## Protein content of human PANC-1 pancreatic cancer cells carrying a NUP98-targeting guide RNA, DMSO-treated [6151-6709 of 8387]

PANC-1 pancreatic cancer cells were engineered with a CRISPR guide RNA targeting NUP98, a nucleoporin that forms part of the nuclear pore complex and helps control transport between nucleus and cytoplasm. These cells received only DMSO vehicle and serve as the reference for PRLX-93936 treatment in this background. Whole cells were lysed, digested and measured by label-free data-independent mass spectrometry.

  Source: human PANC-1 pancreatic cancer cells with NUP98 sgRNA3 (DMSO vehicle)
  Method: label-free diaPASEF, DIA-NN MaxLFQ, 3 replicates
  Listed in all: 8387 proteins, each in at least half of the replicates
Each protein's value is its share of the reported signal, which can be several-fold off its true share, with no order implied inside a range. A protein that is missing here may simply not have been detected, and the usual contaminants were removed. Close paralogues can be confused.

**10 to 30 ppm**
  ABCA13 ATP-binding cassette sub-family A member 13
  ACTR3B Actin-related protein 3B
  ACVR1 Activin receptor type-1
  ADCK1 AarF domain-containing protein kinase 1
  ADCY3 Adenylate cyclase type 3
  AGMAT Guanidino acid hydrolase, mitochondrial
  ALKBH7 Alpha-ketoglutarate-dependent dioxygenase alkB homolog 7, mitochondrial
  ANKRD11 Ankyrin repeat domain-containing protein 11
  ANKRD50 Ankyrin repeat domain-containing protein 50
  ANKZF1 tRNA endonuclease ANKZF1
  AP3S2 AP-3 complex subunit sigma-2
  AP5M1 AP-5 complex subunit mu-1
  ARHGAP45 Rho GTPase-activating protein 45
  ARHGEF17 Rho guanine nucleotide exchange factor 17
  ARHGEF3 Rho guanine nucleotide exchange factor 3
  ARHGEF40 Rho guanine nucleotide exchange factor 40
  ARID5B AT-rich interactive domain-containing protein 5B
  ARRB2 Beta-arrestin-2
  ASXL2 Putative Polycomb group protein ASXL2
  ATG13 Autophagy-related protein 13
  BAG4 BAG family molecular chaperone regulator 4
  BBIP1 BBSome-interacting protein 1
  BCAT1 Branched-chain-amino-acid aminotransferase, cytosolic
  BCL3 B-cell lymphoma 3 protein
  BECN1 Beclin-1
  BLTP3A Bridge-like lipid transfer protein family member 3A
  BMPR1A Bone morphogenetic protein receptor type-1A
  BORCS8 BLOC-1-related complex subunit 8
  BRMS1L Breast cancer metastasis-suppressor 1-like protein
  BTBD1 BTB/POZ domain-containing protein 1
  C1GALT1C1 C1GALT1-specific chaperone 1
  C2CD5 C2 domain-containing protein 5
  C9orf40 Uncharacterized protein C9orf40
  CAMLG Guided entry of tail-anchored proteins factor CAMLG
  CARD19 Caspase recruitment domain-containing protein 19
  CCDC117 Coiled-coil domain-containing protein 117
  CCDC126 Coiled-coil domain-containing protein 126
  CCDC85C Coiled-coil domain-containing protein 85C
  CCNB2 G2/mitotic-specific cyclin-B2
  CCNYL1 Cyclin-Y-like protein 1
  CD68 Macrosialin
  CENPE Centromere-associated protein E
  CENPN Centromere protein N
  CEP152 Centrosomal protein of 152 kDa
  CEP192 Centrosomal protein of 192 kDa
  CEP20 Centrosomal protein 20
  CEP76 Centrosomal protein of 76 kDa
  CHFR E3 ubiquitin-protein ligase CHFR
  CITED4 Cbp/p300-interacting transactivator 4
  CKAP2L Cytoskeleton-associated protein 2-like
  CLCN3 H(+)/Cl(-) exchange transporter 3
  CLN3 Battenin
  COL5A2 Collagen alpha-2(V) chain
  CRAMP1 Protein cramped-like
  CRBN Protein cereblon
  CRYBG3 Very large A-kinase anchor protein
  CSRP2 Cysteine and glycine-rich protein 2
  CWC25 Pre-mRNA-splicing factor CWC25 homolog
  CYTH1 Cytohesin-1
  DCAF5 DDB1- and CUL4-associated factor 5
  DDHD2 Triacylglycerol hydrolase DDHD2
  DDX11L8 Putative ATP-dependent DNA helicase DDX11-like protein 8
  DENND5A DENN domain-containing protein 5A
  DESI2 Deubiquitinase DESI2
  DSTYK Dual serine/threonine and tyrosine protein kinase
  DTD1 D-aminoacyl-tRNA deacylase 1
  DTL Denticleless protein homolog
  DYNC2H1 Cytoplasmic dynein 2 heavy chain 1
  EAPP E2F-associated phosphoprotein
  EFHC1 EF-hand domain-containing protein 1
  ELK4 ETS domain-containing protein Elk-4
  ELP5 Elongator complex protein 5
  ELP6 Elongator complex protein 6
  EMSY BRCA2-interacting transcriptional repressor EMSY
  EPHA7 Ephrin type-A receptor 7
  ESPNL Espin-like protein
  FAM3A Protein FAM3A
  FBXO11 F-box only protein 11
  FBXO45 F-box/SPRY domain-containing protein 1
  FBXW8 F-box/WD repeat-containing protein 8
  FLYWCH1 FLYWCH-type zinc finger-containing protein 1
  FOXL2 Forkhead box protein L2
  GALC Galactocerebrosidase
  GALNT10 Polypeptide N-acetylgalactosaminyltransferase 10
  GARRE1 Granule associated Rac and RHOG effector protein 1
  GLDC Glycine dehydrogenase (decarboxylating), mitochondrial
  GLT8D1 Glycosyltransferase 8 domain-containing protein 1
  GON4L GON-4-like protein
  GPSM2 G-protein-signaling modulator 2
  GRAMD1A Protein Aster-A
  GTPBP6 Putative GTP-binding protein 6
  HACE1 E3 ubiquitin-protein ligase HACE1
  HASPIN Serine/threonine-protein kinase haspin
  HAUS7 HAUS augmin-like complex subunit 7
  HENMT1 Small RNA 2'-O-methyltransferase
  HLA-E HLA class I histocompatibility antigen, alpha chain E
  HOXB4 Homeobox protein Hox-B4
  ICE1 Little elongation complex subunit 1
  ICE2 Little elongation complex subunit 2
  IFIT1 Antiviral innate immune response effector IFIT1
  IFIT2 Interferon-induced protein with tetratricopeptide repeats 2
  IGFBP2 Insulin-like growth factor-binding protein 2
  IKBKB Inhibitor of nuclear factor kappa-B kinase subunit beta
  ING3 Inhibitor of growth protein 3
  IRF2 Interferon regulatory factor 2
  ITGB3 Integrin beta-3
  ITPK1 Inositol-tetrakisphosphate 1-kinase
  JMJD7 Bifunctional peptidase and (3S)-lysyl hydroxylase JMJD7
  KCTD15 BTB/POZ domain-containing protein KCTD15
  KDM5A Lysine-specific demethylase 5A
  KMT2B Histone-lysine N-methyltransferase 2B
  KXD1 KxDL motif-containing protein 1
  LCMT2 tRNA wybutosine-synthesizing protein 4
  LGALSL Galectin-related protein
  LGR4 Leucine-rich repeat-containing G-protein coupled receptor 4
  LOXL2 Lysyl oxidase homolog 2
  LRP5 Low-density lipoprotein receptor-related protein 5
  LRRC8E Volume-regulated anion channel subunit LRRC8E
  LTBP2 Latent-transforming growth factor beta-binding protein 2
  MAD2L2 Mitotic spindle assembly checkpoint protein MAD2B
  MED13 Mediator of RNA polymerase II transcription subunit 13
  MED13L Mediator of RNA polymerase II transcription subunit 13-like
  MED9 Mediator of RNA polymerase II transcription subunit 9
  MGAT4B Alpha-1,3-mannosyl-glycoprotein 4-beta-N-acetylglucosaminyltransferase B
  MID1IP1 Mid1-interacting protein 1
  MINK1 Misshapen-like kinase 1
  MPDZ Multiple PDZ domain protein
  MPV17L Mpv17-like protein
  MPV17L2 Mpv17-like protein 2
  MTARC2 Mitochondrial amidoxime reducing component 2
  MTMR9 Myotubularin-related protein 9
  N4BP1 NEDD4-binding protein 1
  NAGPA N-acetylglucosamine-1-phosphodiester alpha-N-acetylglucosaminidase
  NAXD ATP-dependent (S)-NAD(P)H-hydrate dehydratase
  NCOA2 Nuclear receptor coactivator 2
  NEK1 Serine/threonine-protein kinase Nek1
  NEU3 Sialidase-3
  NKAPD1 Uncharacterized protein NKAPD1
  NPHP3 Nephrocystin-3
  NR1H2 Oxysterols receptor LXR-beta
  NRIP3 Nuclear receptor-interacting protein 3
  NUDT4 Diphosphoinositol polyphosphate phosphohydrolase 2
  NXT2 NTF2-related export protein 2
  OGFOD3 2-oxoglutarate and iron-dependent oxygenase domain-containing protein 3
  OTUD5 OTU domain-containing protein 5
  OXR1 Oxidation resistance protein 1
  P4HTM Transmembrane prolyl 4-hydroxylase
  PALLD Palladin
  PARS2 Probable proline--tRNA ligase, mitochondrial
  PBLD Phenazine biosynthesis-like domain-containing protein
  PCTP Phosphatidylcholine transfer protein
  PDE4DIP Myomegalin
  PDK3 [Pyruvate dehydrogenase (acetyl-transferring)] kinase isozyme 3, mitochondrial
  PEX16 Peroxisomal membrane protein PEX16
  PEX5 Peroxisomal targeting signal 1 receptor
  PHF12 PHD finger protein 12
  PIAS2 E3 SUMO-protein ligase PIAS2
  PIK3R2 Phosphatidylinositol 3-kinase regulatory subunit beta
  PLXNA3 Plexin-A3
  POLD4 DNA polymerase delta subunit 4
  POM121 Nuclear envelope pore membrane protein POM 121
  PPM1H Protein phosphatase 1H
  PPP1R3D Protein phosphatase 1 regulatory subunit 3D
  PPP2R3C Serine/threonine-protein phosphatase 2A regulatory subunit B'' subunit gamma
  PRKAB2 5'-AMP-activated protein kinase subunit beta-2
  PRR12 Proline-rich protein 12
  PUS10 tRNA pseudouridine synthase Pus10
  PUS7L Pseudouridylate synthase PUS7L
  PUSL1 tRNA pseudouridine synthase-like 1
  PYURF Protein preY, mitochondrial
  R3HDM1 R3H domain-containing protein 1
  RAB33B Ras-related protein Rab-33B
  RASA2 Ras GTPase-activating protein 2
  RASSF7 Ras association domain-containing protein 7
  RASSF8 Ras association domain-containing protein 8
  RC3H1 Roquin-1
  RCCD1 RCC1 domain-containing protein 1
  RCE1 CAAX prenyl protease 2
  RELL1 RELT-like protein 1
  RMI1 RecQ-mediated genome instability protein 1
  RNF141 RING finger protein 141
  RNF146 E3 ubiquitin-protein ligase RNF146
  RNF34 E3 ubiquitin-protein ligase RNF34
  RPS6KC1 Ribosomal protein S6 kinase delta-1
  SAC3D1 SAC3 domain-containing protein 1
  SAP30L Histone deacetylase complex subunit SAP30L
  SEPHS2 Selenide, water dikinase 2
  SETMAR Histone-lysine N-methyltransferase SETMAR
  SFR1 Swi5-dependent recombination DNA repair protein 1 homolog
  SH3BP5L SH3 domain-binding protein 5-like
  SH3RF1 E3 ubiquitin-protein ligase SH3RF1
  SIN3B Paired amphipathic helix protein Sin3b
  SLC11A2 Natural resistance-associated macrophage protein 2
  SLC30A9 Proton-coupled zinc antiporter SLC30A9, mitochondrial
  SLC37A4 Glucose-6-phosphate exchanger SLC37A4
  SLC67A1 Solute carrier family 67 member A1
  SMG6 Telomerase-binding protein EST1A
  SNX11 Sorting nexin-11
  SNX18 Sorting nexin-18
  SNX29 Sorting nexin-29
  SOCS6 Suppressor of cytokine signaling 6
  SORBS3 Vinexin
  SPHK2 Sphingosine kinase 2
  SRF Serum response factor
  SS18L2 SS18-like protein 2
  SSBP2 Single-stranded DNA-binding protein 2
  SSBP4 Single-stranded DNA-binding protein 4
  STEAP2 Metalloreductase STEAP2
  STK38L Serine/threonine-protein kinase 38-like
  SUGCT Succinyl-CoA:glutarate CoA-transferase
  TAF5L TAF5-like RNA polymerase II p300/CBP-associated factor-associated factor 65 kDa subunit 5L
  TBC1D12 TBC1 domain family member 12
  TENT2 Poly(A) RNA polymerase GLD2
  TESMIN Tesmin
  TFAP4 Transcription factor AP-4
  TGS1 Trimethylguanosine synthase
  TLK1 Serine/threonine-protein kinase tousled-like 1
  TMEM127 Transmembrane protein 127
  TMEM201 Transmembrane protein 201
  TMEM65 Transmembrane protein 65
  TMUB2 Transmembrane and ubiquitin-like domain-containing protein 2
  TNRC6B Trinucleotide repeat-containing gene 6B protein
  TOR2A Torsin-2A
  TPCN1 Two pore channel protein 1
  TPRN Taperin
  TRPM7 Transient receptor potential cation channel subfamily M member 7
  TTC12 Tetratricopeptide repeat protein 12
  TTC21B Tetratricopeptide repeat protein 21B
  TUBE1 Tubulin epsilon chain
  TXNDC11 Thioredoxin domain-containing protein 11
  TXNRD3 Thioredoxin reductase 3
  UNC13B Protein unc-13 homolog B
  USF1 Upstream stimulatory factor 1
  WDR35 WD repeat-containing protein 35
  XPA DNA repair protein complementing XP-A cells
  XRCC3 DNA repair protein XRCC3
  YBEY Endoribonuclease YbeY
  ZBTB10 Zinc finger and BTB domain-containing protein 10
  ZFAND2B AN1-type zinc finger protein 2B
  ZFAND5 AN1-type zinc finger protein 5
  ZKSCAN1 Zinc finger protein with KRAB and SCAN domains 1
  ZNF444 Zinc finger protein 444
  ZNF512 Zinc finger protein 512
  ZNF595 Zinc finger protein 595
  ZNF644 Zinc finger protein 644

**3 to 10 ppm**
  ABCB6 ATP-binding cassette sub-family B member 6
  ABCC5 ATP-binding cassette sub-family C member 5
  ABL2 Tyrosine-protein kinase ABL2
  ADAT2 tRNA-specific adenosine deaminase 2
  ADCK5 Uncharacterized aarF domain-containing protein kinase 5
  ADM Pro-adrenomedullin
  AGGF1 Angiogenic factor with G patch and FHA domains 1
  AHCYL2 Adenosylhomocysteinase 3
  ALG10 Dol-P-Glc:Glc(2)Man(9)GlcNAc(2)-PP-Dol alpha-1,2-glucosyltransferase
  AMN1 Protein AMN1 homolog
  AMOTL2 Angiomotin-like protein 2
  AMPD3 AMP deaminase 3
  ANKIB1 Ankyrin repeat and IBR domain-containing protein 1
  ANTXR2 Anthrax toxin receptor 2
  AP4E1 AP-4 complex subunit epsilon-1
  APBB2 Amyloid beta precursor protein binding family B member 2
  APEX2 DNA-(apurinic or apyrimidinic site) endonuclease 2
  ARB2A Cotranscriptional regulator ARB2A
  ARHGAP10 Rho GTPase-activating protein 10
  ARL13B ADP-ribosylation factor-like protein 13B
  ASPM Abnormal spindle-like microcephaly-associated protein
  ATAD5 ATPase family AAA domain-containing protein 5
  ATAT1 Alpha-tubulin N-acetyltransferase 1
  ATL1 Atlastin-1
  ATP9B Probable phospholipid-transporting ATPase IIB
  ATPSCKMT ATP synthase subunit C lysine N-methyltransferase
  ATXN1 Ataxin-1
  AZI2 5-azacytidine-induced protein 2
  BICD1 Protein bicaudal D homolog 1
  BRD3 Bromodomain-containing protein 3
  BRSK2 Serine/threonine-protein kinase BRSK2
  BTBD9 BTB/POZ domain-containing protein 9
  BTG1 Protein BTG1
  C19orf47 Uncharacterized protein C19orf47
  C1GALT1 Glycoprotein-N-acetylgalactosamine 3-beta-galactosyltransferase 1
  C2CD2L Phospholipid transfer protein C2CD2L
  C2CD3 C2 domain-containing protein 3
  C3orf38 Uncharacterized protein C3orf38
  CAMK1 Calcium/calmodulin-dependent protein kinase type 1
  CASC3 Protein CASC3
  CCDC127 Coiled-coil domain-containing protein 127
  CCDC91 Coiled-coil domain-containing protein 91
  CCNA2 Cyclin-A2
  CCNE1 G1/S-specific cyclin-E1
  CCNL2 Cyclin-L2
  CD40 Tumor necrosis factor receptor superfamily member 5
  CDC7 Cell division cycle 7-related protein kinase
  CDCA2 Cell division cycle-associated protein 2
  CENPI Centromere protein I
  CENPL Centromere protein L
  CEP350 Centrosome-associated protein 350
  CEP41 Centrosomal protein of 41 kDa
  CEP63 Centrosomal protein of 63 kDa
  CHML Rab proteins geranylgeranyltransferase component A 2
  CHST3 Carbohydrate sulfotransferase 3
  CLEC16A Protein CLEC16A
  CMIP C-Maf-inducing protein
  CNKSR1 Connector enhancer of kinase suppressor of ras 1
  COL6A1 Collagen alpha-1(VI) chain
  COQ10B Coenzyme Q-binding protein COQ10 homolog B, mitochondrial
  CREG1 Protein CREG1
  CSPP1 Centrosome and spindle pole-associated protein 1
  CTSV Cathepsin L2
  CYFIP2 Cytoplasmic FMR1-interacting protein 2
  CYLD Ubiquitin carboxyl-terminal hydrolase CYLD
  DAAM1 Disheveled-associated activator of morphogenesis 1
  DCAF11 DDB1- and CUL4-associated factor 11
  DCP1B mRNA-decapping enzyme 1B
  DCUN1D3 DCN1-like protein 3
  DEDD Death effector domain-containing protein
  DHRS3 Short-chain dehydrogenase/reductase 3
  DMD Dystrophin
  DNAJC14 DnaJ homolog subfamily C member 14
  EIF2AK1 Eukaryotic translation initiation factor 2-alpha kinase 1
  EIF2AK4 eIF-2-alpha kinase GCN2
  ELF2 ETS-related transcription factor Elf-2
  EMB Embigin
  EPB41 Protein 4.1
  EPB41L4B Band 4.1-like protein 4B
  EPC1 Enhancer of polycomb homolog 1
  EPC2 Enhancer of polycomb homolog 2
  ERAP2 Endoplasmic reticulum aminopeptidase 2
  ERF ETS domain-containing transcription factor ERF
  ERICH1 Glutamate-rich protein 1
  ETS1 Protein C-ets-1
  FAAH Fatty-acid amide hydrolase 1
  FAM111A Serine protease FAM111A
  FASTKD3 FAST kinase domain-containing protein 3, mitochondrial
  FBLN1 Fibulin-1
  FBXO21 F-box only protein 21
  FCHSD2 F-BAR and double SH3 domains protein 2
  FERRY3 Ferry endosomal RAB5 effector complex subunit 3
  FHIP2B FHF complex subunit HOOK-interacting protein 2B
  FHL3 Four and a half LIM domains protein 3
  FIZ1 Flt3-interacting zinc finger protein 1
  FKBPL FK506-binding protein-like
  FPGT Fucose-1-phosphate guanylyltransferase
  GABPB1 GA-binding protein subunit beta-1
  GATA4 Transcription factor GATA-4
  GATA5 Transcription factor GATA-5
  GCAT 2-amino-3-ketobutyrate coenzyme A ligase, mitochondrial
  GGNBP2 Gametogenetin-binding protein 2
  GIGYF1 GRB10-interacting GYF protein 1
  GLIPR2 Golgi-associated plant pathogenesis-related protein 1
  GLUL Glutamine synthetase
  GNG10 Guanine nucleotide-binding protein G(I)/G(S)/G(O) subunit gamma-10
  GORASP1 Golgi reassembly-stacking protein 1
  GPAT4 Glycerol-3-phosphate acyltransferase 4
  GPBP1 Vasculin
  GPR108 Protein GPR108
  GPR180 Integral membrane protein GPR180
  GPRIN1 G protein-regulated inducer of neurite outgrowth 1
  GPSM1 G-protein-signaling modulator 1
  HACD1 Very-long-chain (3R)-3-hydroxyacyl-CoA dehydratase 1
  HAUS1 HAUS augmin-like complex subunit 1
  HAUS3 HAUS augmin-like complex subunit 3
  HIRA Protein HIRA
  HK2 Hexokinase-2
  HLCS Biotin--protein ligase
  HOMER1 Homer protein homolog 1
  HPSE Heparanase
  IFFO2 Intermediate filament family orphan 2
  IFIH1 Interferon-induced helicase C domain-containing protein 1
  IFT172 Intraflagellar transport protein 172 homolog
  IFT56 Intraflagellar transport protein 56
  IFT74 Intraflagellar transport protein 74 homolog
  IFT80 Intraflagellar transport protein 80 homolog
  IGSF3 Immunoglobulin superfamily member 3
  INPP5B Type II inositol 1,4,5-trisphosphate 5-phosphatase
  IPP Actin-binding protein IPP
  IRS1 Insulin receptor substrate 1
  ISG20 Interferon-stimulated gene 20 kDa protein
  ITFG1 T-cell immunomodulatory protein
  ITM2C Integral membrane protein 2C
  IVNS1ABP Influenza virus NS1A-binding protein
  JUNB Transcription factor JunB
  KANK1 KN motif and ankyrin repeat domain-containing protein 1
  KAT5 Histone acetyltransferase KAT5
  KCTD10 BTB/POZ domain-containing adapter for CUL3-mediated RhoA degradation protein 3
  KCTD14 BTB/POZ domain-containing protein KCTD14
  KDM3A Lysine-specific demethylase 3A
  KIF18B Kinesin-like protein KIF18B
  KLHL11 Kelch-like protein 11
  KLHL42 Kelch-like protein 42
  KLHL5 Kelch-like protein 5
  KMO Kynurenine 3-monooxygenase
  KYAT1 Kynurenine--oxoglutarate transaminase 1
  L1RE1 LINE-1 retrotransposable element ORF1 protein
  LDHC L-lactate dehydrogenase C chain
  LENG9 Leukocyte receptor cluster member 9
  LMBR1 Limb region 1 protein homolog
  LMO4 LIM domain transcription factor LMO4
  LRP8 Low-density lipoprotein receptor-related protein 8
  LRRC28 Leucine-rich repeat-containing protein 28
  LTO1 Protein LTO1 homolog
  MANEAL Glycoprotein endo-alpha-1,2-mannosidase-like protein
  MAP7D2 MAP7 domain-containing protein 2
  MAPK7 Mitogen-activated protein kinase 7
  MAST2 Microtubule-associated serine/threonine-protein kinase 2
  MB Myoglobin
  MCUB Calcium uniporter regulatory subunit MCUb, mitochondrial
  MED28 Mediator of RNA polymerase II transcription subunit 28
  MED31 Mediator of RNA polymerase II transcription subunit 31
  MED7 Mediator of RNA polymerase II transcription subunit 7
  MEF2D Myocyte-specific enhancer factor 2D
  METTL26 Methyltransferase-like 26
  MLYCD Malonyl-CoA decarboxylase, mitochondrial
  MMS22L Protein MMS22-like
  MPLKIP M-phase-specific PLK1-interacting protein
  MROH1 Maestro heat-like repeat-containing protein family member 1
  MTFMT Methionyl-tRNA formyltransferase, mitochondrial
  MTHFSD Methenyltetrahydrofolate synthase domain-containing protein
  MTMR10 Myotubularin-related protein 10
  MTMR3 Phosphatidylinositol-3,5-bisphosphate 3-phosphatase MTMR3
  MTRF1L Peptide chain release factor 1-like, mitochondrial
  MTSS2 Protein MTSS 2
  MVB12B Multivesicular body subunit 12B
  MYO5C Unconventional myosin-Vc
  NAA16 N-alpha-acetyltransferase 16, NatA auxiliary subunit
  NEK3 Serine/threonine-protein kinase Nek3
  NEURL4 Neuralized-like protein 4
  NFATC1 Nuclear factor of activated T-cells, cytoplasmic 1
  NPRL3 GATOR1 complex protein NPRL3
  NQO1 NAD(P)H dehydrogenase [quinone] 1
  NR2C2 Nuclear receptor subfamily 2 group C member 2
  NRBP2 Nuclear receptor-binding protein 2
  NRDE2 Nuclear exosome regulator NRDE2
  NSUN6 tRNA (cytosine(72)-C(5))-methyltransferase NSUN6
  OBSL1 Obscurin-like protein 1
  PALM2AKAP2 PALM2-AKAP2 fusion protein
  PDLIM2 PDZ and LIM domain protein 2
  PHF1 PHD finger protein 1
  PHKA2 Phosphorylase b kinase regulatory subunit alpha, liver isoform
  PIGG GPI ethanolamine phosphate transferase 2, catalytic subunit
  PINX1 PIN2/TERF1-interacting telomerase inhibitor 1
  PLEKHA3 Pleckstrin homology domain-containing family A member 3
  POC1A POC1 centriolar protein homolog A
  POLR3K DNA-directed RNA polymerase III subunit RPC10
  PRKCZ Protein kinase C zeta type
  PRKRIP1 PRKR-interacting protein 1
  PRMT6 Protein arginine N-methyltransferase 6
  PRMT9 Protein arginine N-methyltransferase 9
  PROSER3 Proline and serine-rich protein 3
  PTS 6-pyruvoyl tetrahydrobiopterin synthase
  PWWP2B PWWP domain-containing protein 2B
  PWWP3A PWWP domain-containing DNA repair factor 3A
  PYROXD1 Pyridine nucleotide-disulfide oxidoreductase domain-containing protein 1
  R3HDM2 R3H domain-containing protein 2
  RAD51AP1 RAD51-associated protein 1
  RAD54L2 Helicase ARIP4
  RANGRF Ran guanine nucleotide release factor
  RAP2A Ras-related protein Rap-2a
  RASA3 Ras GTPase-activating protein 3
  RC3H2 Roquin-2
  RECQL4 ATP-dependent DNA helicase Q4
  RECQL5 ATP-dependent DNA helicase Q5
  RGL2 Ral guanine nucleotide dissociation stimulator-like 2
  RHOF Rho-related GTP-binding protein RhoF
  RILP Rab-interacting lysosomal protein
  RLF Zinc finger protein Rlf
  RLIM E3 ubiquitin-protein ligase RLIM
  ROR1 Inactive tyrosine-protein kinase transmembrane receptor ROR1
  RPAP2 Putative RNA polymerase II subunit B1 CTD phosphatase RPAP2
  RPS6KA6 Ribosomal protein S6 kinase alpha-6
  RREB1 Ras-responsive element-binding protein 1
  RUNX2 Runt-related transcription factor 2
  SCNM1 Sodium channel modifier 1
  SECISBP2 Selenocysteine insertion sequence-binding protein 2
  SECISBP2L Selenocysteine insertion sequence-binding protein 2-like
  SEPTIN5 Septin-5
  SETX Probable helicase senataxin
  SGK3 Serine/threonine-protein kinase Sgk3
  SGO1 Shugoshin 1
  SKA2 Spindle and kinetochore-associated protein 2
  SKP2 S-phase kinase-associated protein 2
  SLC23A2 Solute carrier family 23 member 2
  SLC25A16 Solute carrier family 25 member 16
  SLC25A25 Mitochondrial adenyl nucleotide antiporter SLC25A25
  SLC27A3 Long-chain fatty acid transport protein 3
  SLC2A6 Solute carrier family 2, facilitated glucose transporter member 6
  SLC7A6 Y+L amino acid transporter 2
  SLC7A6OS Probable RNA polymerase II nuclear localization protein SLC7A6OS
  SLC9A1 Sodium/hydrogen exchanger 1
  SMAD1 Mothers against decapentaplegic homolog 1
  SMUG1 Single-strand selective monofunctional uracil DNA glycosylase
  SNAP47 Synaptosomal-associated protein 47
  SNX13 Sorting nexin-13
  SNX19 Sorting nexin-19
  SNX30 Sorting nexin-30
  SNX33 Sorting nexin-33
  SOCS2 Suppressor of cytokine signaling 2
  SPATA20 Spermatogenesis-associated protein 20
  SPICE1 Spindle and centriole-associated protein 1
  SPRED2 Sprouty-related, EVH1 domain-containing protein 2
  SPTBN2 Spectrin beta chain, non-erythrocytic 2
  SRR Serine racemase
  SSX2IP Afadin- and alpha-actinin-binding protein
  ST3GAL2 CMP-N-acetylneuraminate-beta-galactosamide-alpha-2,3-sialyltransferase 2
  ST3GAL4 CMP-N-acetylneuraminate-beta-galactosamide-alpha-2,3-sialyltransferase 4
  STK16 Serine/threonine-protein kinase 16
  STK33 Serine/threonine-protein kinase 33
  STN1 CST complex subunit STN1
  SUFU Suppressor of fused homolog
  SUOX Sulfite oxidase, mitochondrial
  SYDE1 Rho GTPase-activating protein SYDE1
  TADA2B Transcriptional adapter 2-beta
  TBC1D4 TBC1 domain family member 4
  TEAD4 Transcriptional enhancer factor TEF-3
  TFE3 Transcription factor E3
  TK2 Thymidine kinase 2, mitochondrial
  TMCO3 Transmembrane and coiled-coil domain-containing protein 3
  TMEM38B Trimeric intracellular cation channel type B
  TMEM9B Transmembrane protein 9B
  TNIP1 TNFAIP3-interacting protein 1
  TNS1 Tensin-1
  TPPP3 Tubulin polymerization-promoting protein family member 3
  TRAF3IP2 E3 ubiquitin ligase TRAF3IP2
  TRAF7 E3 ubiquitin-protein ligase TRAF7
  TRDMT1 tRNA (cytosine(38)-C(5))-methyltransferase
  TSTD1 Thiosulfate:glutathione sulfurtransferase
  TTC17 Tetratricopeptide repeat protein 17
  TUBGCP5 Gamma-tubulin complex component 5
  TXNL4B Thioredoxin-like protein 4B
  UBAC1 Ubiquitin-associated domain-containing protein 1
  UBE2L6 Ubiquitin/ISG15-conjugating enzyme E2 L6
  UBE2W Ubiquitin-conjugating enzyme E2 W
  UBIAD1 UbiA prenyltransferase domain-containing protein 1
  UBTD1 Ubiquitin domain-containing protein 1
  UNC13D Protein unc-13 homolog D
  UNK RING finger protein unkempt homolog
  USP20 Ubiquitin carboxyl-terminal hydrolase 20
  USP25 Ubiquitin carboxyl-terminal hydrolase 25
  USP37 Ubiquitin carboxyl-terminal hydrolase 37
  USP40 Ubiquitin carboxyl-terminal hydrolase 40
  VPS54 Vacuolar protein sorting-associated protein 54
  WASHC2C WASH complex subunit 2C
  WDR91 WD repeat-containing protein 91
  WWC2 Protein WWC2
  YEATS2 YEATS domain-containing protein 2
  YOD1 Ubiquitin thioesterase OTU1
  ZC2HC1A Zinc finger C2HC domain-containing protein 1A
  ZC3H12C Probable ribonuclease ZC3H12C
  ZC3H8 Zinc finger CCCH domain-containing protein 8
  ZCCHC17 Zinc finger CCHC domain-containing protein 17
  ZDHHC3 Palmitoyltransferase ZDHHC3
  ZDHHC7 Palmitoyltransferase ZDHHC7
  ZEB1 Zinc finger E-box-binding homeobox 1
  ZER1 Protein zer-1 homolog
  ZNF106 Zinc finger protein 106
  ZNF384 Zinc finger protein 384
  ZNF574 Zinc finger protein 574
  ZNF592 Zinc finger protein 592
  ZNHIT3 Zinc finger HIT domain-containing protein 3
  ZSWIM8 Zinc finger SWIM domain-containing protein 8